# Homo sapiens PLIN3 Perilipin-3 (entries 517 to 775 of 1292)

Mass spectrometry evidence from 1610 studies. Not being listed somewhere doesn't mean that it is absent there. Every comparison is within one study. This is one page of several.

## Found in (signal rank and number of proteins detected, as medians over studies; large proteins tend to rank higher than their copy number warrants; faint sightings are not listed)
  gingiva — rank 380 of 1400 (1 study)
  HEK293T cells (Homo sapiens with Severe acute respiratory syndrome coronavirus 2) — rank 730 of 5200 (1 study)
  LN-18 cells — rank 480 of 2300 (1 study)
  SD-1 cells — rank 770 of 5700 (1 study)
  T47D cells — rank 660 of 4300 (8 studies, middle half 560 to 920)
  muscle-tendon tissue — rank 560 of 3000 (1 study)
  3D bone model — rank 590 of 3300 (1 study)
  HMy2.C1R cells — rank 900 of 7700 (1 study)
  circulating osteoprogenitor cells — rank 550 of 2900 (1 study)
  bone marrow plasma cells — rank 720 of 4900 (2 studies, 640 to 810)
  liver spheroids — rank 790 of 5900 (1 study)
  bone marrow — rank 640 of 3800 (2 studies, 380 to 900)
  A549 cells (Homo sapiens with Human adenovirus C serotype 5) — rank 770 of 5600 (1 study)
  telencephalic organoids — rank 790 of 5900 (1 study)
  urothelial tumor cells — rank 630 of 3700 (1 study)
  LNCaP cells — rank 730 of 5000 (8 studies, middle half 550 to 1100)
  right atrium — rank 750 of 5200 (2 studies, 740 to 760)
  myocardium — rank 800 of 6000 (1 study)
  iPSC-derived podocytes — rank 610 of 3400 (1 study)
  placenta — rank 470 of 2100 (2 studies, 380 to 560)
  podocytes — rank 540 of 2700 (2 studies, 170 to 910)
  neural stem cells — rank 960 of 8400 (2 studies, 850 to 1100)
  pancreatic ductal adenocarcinoma xenograft (Homo sapiens with Mus musculus) — rank 550 of 2800 (1 study)
  JeKo-1 cells — rank 780 of 5500 (1 study)
  stem cell-derived cardiomyocyte aggregates — rank 660 of 4000 (1 study)
  medulloblastoma — rank 920 of 7700 (2 studies, 610 to 1200)
  cardiac organoids — rank 760 of 5200 (2 studies, 530 to 990)
  reticulocytes — rank 360 of 1200 (1 study)
  A431 cells — rank 830 of 6200 (4 studies, 390 to 1500)
  urinary bladder — rank 710 of 4600 (1 study)
  SU-DIPGXIII cells — rank 540 of 2600 (1 study)
  cultured cancer cells — rank 960 of 8300 (1 study)
  pancreatic ductal adenocarcinoma cells — rank 400 of 1400 (1 study)
  TEX cells — rank 870 of 6800 (1 study)
  melanoma — rank 910 of 7300 (3 studies, 600 to 980)
  left atrium — rank 780 of 5300 (1 study)
  KG-1a cells — rank 830 of 6000 (1 study)
  SU.86.86 cells — rank 960 of 7900 (1 study)
  alveolar type 2 epithelial cells — rank 550 of 2600 (1 study)
  HK-2 cells — rank 740 of 4600 (2 studies, 630 to 840)
  RD cells (Homo sapiens with Enterovirus A71) — rank 550 of 2600 (1 study)
  NCI-H929 cells — rank 1000 of 8500 (1 study)
  breast cell lines — rank 530 of 2300 (1 study)
  intermediate monocytes — rank 700 of 4100 (1 study)
  cancer cell lines — rank 910 of 6900 (2 studies, 680 to 1100)
  embryonic stem cells — rank 920 of 7100 (6 studies, 410 to 1600)
  pancreatic islets — rank 750 of 4700 (3 studies, 650 to 2100)
  HCC827 cells — rank 740 of 4500 (2 studies, 150 to 1300)
  chronic lymphocytic leukemia cells — rank 680 of 3800 (3 studies, 540 to 900)
  neural progenitor cells — rank 840 of 5700 (5 studies, 400 to 1800)
  memory T cells — rank 820 of 5500 (1 study)
  Huh7 cells (Homo sapiens with Poliovirus) — rank 470 of 1800 (1 study)
  saliva — rank 320 of 820 (5 studies, 240 to 460)
  HaCaT cells (Homo sapiens with Human alphaherpesvirus 1) — rank 840 of 5800 (1 study)
  MKN45 cells — rank 550 of 2400 (1 study)
  breast — rank 530 of 2300 (6 studies, 410 to 1300)
  HFE145 cells — rank 550 of 2400 (1 study)
  NCM460 cells — rank 420 of 1300 (1 study)
  neural stem cell spheroids — rank 580 of 2600 (1 study)
  KG-1 cells — rank 880 of 6000 (1 study)
  NCI-H1650 cells — rank 660 of 3300 (1 study)
  HT-29 cells — rank 990 of 7500 (5 studies, 550 to 1500)
  A375R cells — rank 860 of 5600 (1 study)
  prostate tumor orthograft (Homo sapiens with Mus musculus) — rank 630 of 3000 (1 study)
  liver sinusoidal endothelial cells — rank 950 of 6800 (1 study)
  MDA-MB-415 cells — rank 730 of 4000 (1 study)
  BxPC-3 cells — rank 670 of 3300 (3 studies, 320 to 680)
  urothelial tumoroids — rank 720 of 3800 (1 study)
  IGROV1 cells — rank 830 of 5200 (1 study)
  iPSC-derived cardiac cells — rank 960 of 6800 (1 study)
  HPB-ALL cells — rank 660 of 3200 (1 study)
  SK-BR-3 cells — rank 870 of 5600 (3 studies, 430 to 1500)
  induced pluripotent stem cells — rank 980 of 7000 (20 studies, middle half 770 to 1700)
  aortic valve — rank 730 of 3800 (1 study)
  ovarian carcinoma — rank 780 of 4400 (1 study)
  SW620 cells — rank 840 of 5000 (6 studies, 430 to 1200)
  skin mast cells — rank 640 of 2900 (1 study)
  exocrine pancreas parenchyma — rank 580 of 2500 (1 study)
  kidney tubulointerstitium — rank 980 of 6800 (1 study)
  SaOS-2 cells — rank 870 of 5400 (2 studies, 590 to 1100)
  iPS cells — rank 690 of 3400 (5 studies, 430 to 840)
  SW480 cells — rank 960 of 6500 (9 studies, middle half 800 to 1200)
  liver microtissues — rank 430 of 1300 (1 study)
  SW48 cells — rank 690 of 3400 (1 study)
  naive B cells — rank 690 of 3300 (2 studies, 540 to 840)
  right atrial appendage — rank 760 of 3900 (1 study)
  carotid atherosclerotic plaque — rank 660 of 3000 (2 studies, 250 to 1100)
  Calu-3 cells — rank 1000 of 7400 (2 studies, 1000 to 1100)
  MCF7-TR cells — rank 430 of 1300 (1 study)
  Jurkat cells — rank 910 of 5600 (19 studies, middle half 870 to 1200)
  prostate cancer cells — rank 1000 of 7100 (3 studies, 69 to 1600)
  ChiPS4 cells — rank 760 of 3900 (1 study)
  skeletal muscle fibers — rank 570 of 2200 (7 studies, 430 to 1200)
  red blood cells — rank 340 of 760 (5 studies, 210 to 460)
  pleura — rank 910 of 5500 (1 study)
  high-grade glioma — rank 720 of 3500 (2 studies, 650 to 800)
  MCF-7 cells — rank 820 of 4400 (34 studies, middle half 610 to 1000)
  thyroid gland — rank 780 of 4000 (3 studies, 580 to 820)
  proximal tubular epithelial cells — rank 1000 of 6400 (1 study)
  cardiac microtissue — rank 720 of 3300 (1 study)
  colon — rank 820 of 4300 (9 studies, middle half 620 to 850)
  AGS cells — rank 910 of 5300 (3 studies, 730 to 980)
  retinal pigment epithelium — rank 1100 of 7100 (1 study)
  sperm — rank 730 of 3300 (8 studies, middle half 450 to 960)
  Huh1 cells — rank 970 of 5900 (2 studies, 860 to 1100)
  CHME3 cells — rank 780 of 3800 (1 study)
  follicular fluid — rank 400 of 980 (1 study)
  hippocampus — rank 830 of 4100 (4 studies, 570 to 1100)
  SF188 cells — rank 680 of 2800 (1 study)
  KURAMOCHI cells — rank 920 of 5100 (1 study)
  bone marrow reticulocytes — rank 540 of 1700 (1 study)
  Huh7 cells (Homo sapiens with SARS coronavirus) — rank 1100 of 6500 (1 study)
  nasal secretions — rank 490 of 1400 (1 study)
  colorectal tumor — rank 840 of 4000 (5 studies, 360 to 1100)
  Huh-7 Lunet cells — rank 690 of 2700 (1 study)
  Ishikawa cells — rank 970 of 5400 (2 studies, 940 to 1000)
  KYSE-270 cells — rank 1200 of 8300 (1 study)
  iPSC-derived neural cells — rank 1200 of 8300 (1 study)
  MUTZ-3 cells — rank 860 of 4200 (1 study)
  endometrium — rank 840 of 4000 (1 study)
  femoral artery — rank 810 of 3600 (1 study)
  skeletal muscle — rank 620 of 2100 (17 studies, middle half 410 to 850)
  thyroid — rank 590 of 1900 (3 studies, 290 to 1300)
  skin dermal-epidermal junction — rank 410 of 920 (1 study)
  skin tumor — rank 1100 of 6500 (1 study)
  Huh7 cells (Homo sapiens with Zika virus) — rank 580 of 1800 (1 study)
  umbilical artery — rank 300 of 500 (1 study)
  limbal epithelial stem cells — rank 870 of 4100 (1 study)
  teratoma — rank 800 of 3400 (1 study)
  NB1 cells — rank 1300 of 8300 (2 studies, 950 to 1600)
  lymph node perfusate — rank 530 of 1500 (1 study)
  COR-L24 cells — rank 1300 of 8500 (1 study)
  H1792 cells — rank 740 of 2900 (1 study)
  293T cells (Homo sapiens with Severe acute respiratory syndrome coronavirus 2) — rank 1200 of 7600 (1 study)
  heart left ventricle — rank 900 of 4300 (4 studies, 620 to 1700)
  MEL202 R625G-DEG cells — rank 1200 of 7900 (1 study)
  OPM-2 cells — rank 1200 of 8100 (1 study)
  T2 cells — rank 960 of 4700 (1 study)
  medulloblastoma tumor — rank 1300 of 8300 (1 study)
  macrophages — rank 840 of 3600 (2 studies, 460 to 1200)
  MEG-01 cells — rank 1200 of 7300 (2 studies)
  platelets — rank 810 of 3300 (6 studies, 390 to 1100)
  A2780 cells — rank 1100 of 6100 (4 studies, 220 to 2200)
  BT-474 cells — rank 1100 of 5800 (4 studies, 860 to 1600)
  LS174T cells — rank 980 of 4700 (2 studies, 810 to 1100)
  NCI-H23 cells — rank 1000 of 5400 (2 studies, 840 to 1300)
  RPMI-8226 cells — rank 1000 of 4900 (3 studies, 900 to 1000)
  anus — rank 720 of 2600 (1 study)
  ascending colon — rank 680 of 2300 (1 study)
  premotor cortex — rank 870 of 3700 (1 study)
  iPSC-derived midbrain dopaminergic neurons — rank 1200 of 6800 (2 studies, 1000 to 1300)
  RERF-LC-KJ cells — rank 820 of 3300 (1 study)
  CD4+ T cells — rank 1300 of 7700 (3 studies, 760 to 3600)
  dermal interstitial fluid — rank 520 of 1300 (1 study)
  JHOC-5 cells — rank 1200 of 6900 (2 studies, 640 to 1800)
  Huh7 cells (Homo sapiens with MERS coronavirus) — rank 1200 of 6900 (1 study)
  LGG275 astrocytoma cells — rank 1100 of 5300 (1 study)
  cervix — rank 320 of 460 (1 study)
  conventional CD4+ T cells — rank 800 of 3000 (1 study)
  intestine — rank 720 of 2400 (2 studies, 170 to 1300)
  patient-derived tumoroids — rank 1200 of 6600 (1 study)
  naive T cells — rank 1100 of 5400 (1 study)
  meningioma — rank 590 of 1600 (2 studies, 530 to 660)
  CHLA-266 cells — rank 780 of 2700 (1 study)
  duodenum — rank 540 of 1300 (2 studies, 490 to 600)
  frontal lobe — rank 810 of 3000 (1 study)
  colon organoids — rank 860 of 3300 (3 studies, 570 to 1700)
  LNCaP-abl cells — rank 650 of 1900 (1 study)
  C-28/I2 cells — rank 920 of 3800 (1 study)
  double-positive cells — rank 1100 of 5800 (1 study)
  BPH1 cells — rank 590 of 1600 (1 study)
  embryoid bodies — rank 1300 of 7200 (1 study)
  3D intestinal model (Homo sapiens with Entamoeba histolytica) — rank 530 of 1200 (1 study)
  regulatory T cells — rank 840 of 3100 (1 study)
  pluripotent stem cell-derived neurons — rank 960 of 4100 (1 study)
  pluripotent stem cells — rank 1100 of 5600 (1 study)
  dental pulp — rank 450 of 870 (1 study)
  vestibular schwannoma — rank 350 of 530 (1 study)
  glomeruli — rank 950 of 3800 (2 studies, 540 to 1400)
  iPSC-derived skeletal muscle cells — rank 530 of 1200 (1 study)
  sensorimotor cortex — rank 880 of 3200 (1 study)
  lymphoma cell lines — rank 1500 of 9100 (1 study)
  SW480 and SW620 cells — rank 940 of 3700 (1 study)
  prostate — rank 780 of 2500 (3 studies, 690 to 1800)
  B cells — rank 840 of 2900 (3 studies, 510 to 1200)
  HEK293T cells — rank 1100 of 5100 (48 studies, middle half 820 to 1400)
  451Lu cells — rank 980 of 4000 (1 study)
  CD4+CCR6+ T cells — rank 1100 of 5000 (1 study)
  HAP1 cells — rank 1300 of 7000 (12 studies, middle half 1000 to 1700)
  endometrial organoids — rank 510 of 1100 (1 study)
  CD3+ T cells — rank 880 of 3100 (1 study)
  SH-SY5Y cells — rank 1300 of 7100 (16 studies, middle half 990 to 1500)
  white blood cells — rank 730 of 2100 (2 studies, 240 to 1200)
  midbrain organoids — rank 1000 of 4400 (2 studies, 830 to 1300)
  right ventricle myocardium — rank 820 of 2600 (1 study)
  induced hepatocytes — rank 1200 of 5900 (1 study)
  glomerulus — rank 690 of 1800 (4 studies, 600 to 2000)
  gingival epithelial cells — rank 540 of 1100 (1 study)
  Expi293F cells — rank 930 of 3400 (1 study)
  lung airway cells — rank 620 of 1500 (1 study)
  left atrial appendage — rank 750 of 2200 (1 study)
  LP-1 cells — rank 1500 of 8100 (1 study)
  subcutaneous adipose tissue — rank 900 of 3100 (4 studies, 540 to 2200)
  thoracic aorta — rank 1300 of 6800 (1 study)
  pancreatic stroma — rank 730 of 2000 (1 study)
  TIG-3 cells — rank 1300 of 6700 (1 study)
  fibroblastic foci — rank 730 of 2000 (2 studies, 710 to 750)
  thrombus — rank 790 of 2300 (1 study)
  OVSAHO cells — rank 1200 of 5000 (1 study)
  terminal ileum — rank 640 of 1500 (1 study)
  medial ganglionic eminence — rank 460 of 760 (1 study)
  placental villi (Homo sapiens with Zika virus) — rank 950 of 3200 (1 study)
  fibroblasts (Homo sapiens with Human betaherpesvirus 5) — rank 1400 of 6900 (1 study)
  AMO-1 cells — rank 1100 of 3900 (2 studies, 1000 to 1100)
  3D intestinal model — rank 550 of 1100 (1 study)
  choroid plexus organoids — rank 1300 of 6300 (1 study)
  glioblastoma stem cells — rank 910 of 2900 (2 studies, 260 to 1600)
  exocrine pancreas — rank 1300 of 5800 (2 studies, 1200 to 1400)
  stratum corneum — rank 1000 of 3500 (1 study)
  craniopharyngioma — rank 1000 of 3600 (1 study)
  SiHa cells — rank 650 of 1400 (1 study)
  metastatic pancreatic ductal adenocarcinoma tumor — rank 1400 of 7000 (1 study)
  Burkitt lymphoma tumor — rank 1200 of 4900 (1 study)
  pancreas — rank 1000 of 3600 (6 studies, 480 to 1300)
  seminal plasma — rank 480 of 780 (1 study)
  SK-N-BE(2) cells — rank 1400 of 6600 (2 studies, 1300 to 1500)
  colon goblet cells — rank 1400 of 6800 (1 study)
  paraganglioma — rank 1000 of 3500 (1 study)
  middle temporal gyrus — rank 990 of 3200 (1 study)
  CaOV3 cells — rank 1200 of 5000 (1 study)
  293T cells — rank 1300 of 5400 (2 studies)
  KMS-34 cells — rank 1200 of 4700 (1 study)
  substantia nigra — rank 1200 of 4800 (3 studies, 1100 to 3300)
  HSC-6 cells — rank 1000 of 3200 (1 study)
  NIH:OVCAR-3 cells — rank 1300 of 4900 (1 study)
  neuroblastoma cells — rank 930 of 2700 (2 studies, 770 to 1100)
  KM12SM cells — rank 1500 of 6700 (1 study)
  P12-ICHIKAWA cells — rank 1000 of 3300 (1 study)
  surgical drain fluid — rank 740 of 1700 (1 study)
  HCC38 cells — rank 560 of 960 (1 study)
  placental villi — rank 1000 of 3200 (1 study)
  Flp-In 293 cells — rank 1600 of 7700 (1 study)
  H1944 cells — rank 930 of 2700 (1 study)
  drain fluid — rank 700 of 1500 (1 study)
  SEM cells — rank 1600 of 8100 (1 study)
  Huh7 cells (Homo sapiens with Dengue virus) — rank 780 of 1800 (1 study)
  saliva (microbial community with Homo sapiens) — rank 650 of 1200 (2 studies, 560 to 740)
  CuFi-5 cells — rank 1100 of 3700 (1 study)
  breast lobules — rank 560 of 900 (1 study)
  MM.1S cells — rank 1400 of 5600 (8 studies, middle half 1200 to 1500)
  kidney — rank 1000 of 3100 (8 studies, middle half 940 to 1400)
  left ventricle myocardium — rank 980 of 2700 (3 studies, 560 to 1300)
  ACH-3P cells — rank 980 of 2600 (1 study)
  HSB-2 cells — rank 1100 of 3300 (1 study)
  induced regulatory T cells — rank 1100 of 3500 (1 study)
  iPSC-derived cortical neurons — rank 1400 of 5500 (2 studies, 840 to 2100)
  SW1463 cells — rank 1800 of 8600 (1 study)
  distal colon — rank 780 of 1600 (1 study)
  CD8+ T cells — rank 1000 of 2600 (3 studies, 770 to 1800)